Nitrotyrosine

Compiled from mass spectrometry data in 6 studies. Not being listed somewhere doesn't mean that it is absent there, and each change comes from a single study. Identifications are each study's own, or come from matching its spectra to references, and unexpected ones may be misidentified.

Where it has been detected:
* urine (Homo sapiens) | 2 studies
* blood serum (Homo sapiens) | 1 study
* liver (Mus musculus) | 1 study
* cecum (Rattus norvegicus) | 1 study
* blood serum (Rattus norvegicus) | 1 study

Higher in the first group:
* liver of C57BL/6 mice | day 1 vs day 7 after birth | 3.7× (n=3)